## RNA polymerase II co-immunoprecipitation versus IgG from mouse embryonic stem cells, DMSO control

Mouse E14 embryonic stem cells carrying an auxin-inducible degron (mAID) on DPY30 were treated with DMSO only, so DPY30 and H3K4 methylation stay intact. DPY30 is a shared subunit of the SET1/COMPASS methyltransferase complexes that deposit H3K4 methylation. RNA polymerase II was immunoprecipitated from cell lysates with the 8WG16 antibody, which prefers the unphosphorylated C-terminal domain of RPB1, and compared with a matched non-specific IgG pull-down.

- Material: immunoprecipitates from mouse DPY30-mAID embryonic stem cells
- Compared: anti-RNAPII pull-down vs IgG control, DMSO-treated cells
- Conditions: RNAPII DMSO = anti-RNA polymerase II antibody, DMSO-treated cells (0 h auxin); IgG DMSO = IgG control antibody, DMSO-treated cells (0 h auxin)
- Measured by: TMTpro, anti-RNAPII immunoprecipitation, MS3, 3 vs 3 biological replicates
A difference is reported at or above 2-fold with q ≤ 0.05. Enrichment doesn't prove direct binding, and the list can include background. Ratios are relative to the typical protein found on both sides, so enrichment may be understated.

Of 388 proteins tested, 45 were enriched.

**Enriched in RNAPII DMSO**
{"gene": "Polr2g", "name": "DNA-directed RNA polymerase II subunit RPB7", "fold_change": "2100000×", "same_direction_in": "3/3"}
{"gene": "Ssbp3", "name": "Single-stranded DNA-binding protein 3", "fold_change": "8300×", "same_direction_in": "3/3"}
{"gene": "Polr2j", "name": "DNA-directed RNA polymerase II subunit RPB11", "fold_change": "92×", "same_direction_in": "3/3"}
{"gene": "Polr2m", "name": "DNA-directed RNA polymerase II subunit GRINL1A", "fold_change": "75×", "same_direction_in": "3/3"}
{"gene": "Polr2a", "name": "DNA-directed RNA polymerase II subunit RPB1", "fold_change": "47×", "same_direction_in": "3/3"}
{"gene": "Ldb1", "name": "LIM domain-binding protein 1", "fold_change": "45×", "same_direction_in": "3/3"}
{"gene": "Pih1d1", "name": "PIH1 domain-containing protein 1", "fold_change": "44×", "same_direction_in": "3/3"}
{"gene": "Gtf2f2", "name": "General transcription factor IIF subunit 2", "fold_change": "38×", "same_direction_in": "3/3"}
{"gene": "Uri1", "name": "Unconventional prefoldin RPB5 interactor", "fold_change": "34×", "same_direction_in": "3/3"}
{"gene": "Pdrg1", "name": "p53 and DNA damage-regulated protein 1", "fold_change": "34×", "same_direction_in": "3/3"}
{"gene": "Tcea1", "name": "Transcription elongation factor A protein 1", "fold_change": "30×", "same_direction_in": "3/3"}
{"gene": "Polr2e", "name": "DNA-directed RNA polymerases I, II, and III subunit RPABC1", "fold_change": "28×", "same_direction_in": "3/3"}
{"gene": "Polr2h", "name": "DNA-directed RNA polymerases I, II, and III subunit RPABC3", "fold_change": "26×", "same_direction_in": "3/3"}
{"gene": "Uxt", "name": "Protein UXT", "fold_change": "26×", "same_direction_in": "3/3"}
{"gene": "Ctdp1", "name": "RNA polymerase II subunit A C-terminal domain phosphatase", "fold_change": "26×", "same_direction_in": "3/3"}
{"gene": "Gtf2f1", "name": "General transcription factor IIF subunit 1", "fold_change": "23×", "same_direction_in": "3/3"}
{"gene": "Tcea3", "name": "Transcription elongation factor A protein 3", "fold_change": "22×", "same_direction_in": "3/3"}
{"gene": "Rpap2", "name": "Putative RNA polymerase II subunit B1 CTD phosphatase Rpap2", "fold_change": "21×", "same_direction_in": "3/3"}
{"gene": "Gtf2b", "name": "Transcription initiation factor IIB", "fold_change": "21×", "same_direction_in": "3/3"}
{"gene": "Polr2b", "name": "DNA-directed RNA polymerase II subunit RPB2", "fold_change": "21×", "same_direction_in": "3/3"}
{"gene": "Rpap3", "name": "RNA polymerase II-associated protein 3", "fold_change": "18×", "same_direction_in": "3/3"}
{"gene": "Polr2d", "name": "DNA-directed RNA polymerase II subunit RPB4", "fold_change": "17×", "same_direction_in": "3/3"}
{"gene": "Gpn1", "name": "GPN-loop GTPase 1", "fold_change": "16×", "same_direction_in": "3/3"}
{"gene": "Polr2c", "name": "DNA-directed RNA polymerase II subunit RPB3", "fold_change": "14×", "same_direction_in": "3/3"}
{"gene": "Pfdn6", "name": "Prefoldin subunit 6", "fold_change": "11×", "same_direction_in": "3/3"}
{"gene": "Recql5", "name": "ATP-dependent DNA helicase Q5", "fold_change": "11×", "same_direction_in": "3/3"}
{"gene": "Ruvbl2", "name": "RuvB-like 2", "fold_change": "9.4×", "same_direction_in": "3/3"}
{"gene": "Polr2l", "name": "DNA-directed RNA polymerases I, II, and III subunit RPABC5", "fold_change": "9.4×", "same_direction_in": "3/3"}
{"gene": "Ruvbl1", "name": "RuvB-like 1", "fold_change": "8.3×", "same_direction_in": "3/3"}
{"gene": "Gpn3", "name": "GPN-loop GTPase 3", "fold_change": "7.9×", "same_direction_in": "3/3"}
{"gene": "Ewsr1", "name": "RNA-binding protein EWS", "fold_change": "7.6×", "same_direction_in": "3/3"}
{"gene": "Supt6h", "name": "Transcription elongation factor SPT6", "fold_change": "6.5×", "same_direction_in": "3/3"}
{"gene": "Pfdn2", "name": "Prefoldin subunit 2", "fold_change": "6.5×", "same_direction_in": "3/3"}
{"gene": "Dnaaf10", "name": "Dynein axonemal assembly factor 10", "fold_change": "5.9×", "same_direction_in": "3/3"}
{"gene": "Supt5h", "name": "Transcription elongation factor SPT5", "fold_change": "4.7×", "same_direction_in": "3/3"}
{"gene": "Paf1", "name": "RNA polymerase II-associated factor 1 homolog", "fold_change": "3.8×", "same_direction_in": "3/3"}
{"gene": "Prmt1", "name": "Protein arginine N-methyltransferase 1", "fold_change": "3.1×", "same_direction_in": "3/3"}
{"gene": "Bag4", "name": "BAG family molecular chaperone regulator 4", "fold_change": "2.6×", "same_direction_in": "3/3"}
{"gene": "Rps16", "name": "Small ribosomal subunit protein uS9", "fold_change": "2.3×", "same_direction_in": "3/3"}
{"gene": "Hnrnpul1", "name": "Heterogeneous nuclear ribonucleoprotein U-like protein 1", "fold_change": "2.3×", "same_direction_in": "3/3"}
{"gene": "Rps25", "name": "Small ribosomal subunit protein eS25", "fold_change": "2×", "same_direction_in": "3/3"}
{"gene": "Cdh1", "name": "Cadherin-1", "fold_change": "2×", "same_direction_in": "3/3"}
{"gene": "Nisch", "name": "Nischarin", "fold_change": "2×", "same_direction_in": "3/3"}
{"gene": "Fus", "name": "RNA-binding protein FUS", "fold_change": "2×", "same_direction_in": "3/3"}
{"gene": "Rps18", "name": "Small ribosomal subunit protein uS13", "fold_change": "2×", "same_direction_in": "3/3"}

Core RNA polymerase II subunits lead the list, alongside initiation factors TFIIF and TFIIB, TFIIS (Tcea1, Tcea3), the CTD phosphatases FCP1 (Ctdp1) and Rpap2, and the URI/prefoldin-like and R2TP chaperones (Uri1, Uxt, Pdrg1, Pih1d1, Ruvbl1/2, Gpn1) that assemble the polymerase in the cytoplasm. This mix fits an antibody that recognises hypophosphorylated polymerase, with few elongation factors beyond SPT5. Because the IgG control gives almost no signal for the strongest binders, the very largest enrichment values are inflated and should be read as ranks rather than true ratios. The three replicates per group are separate immunoprecipitations from a single lysate of one cell batch, so they show technical rather than biological variation.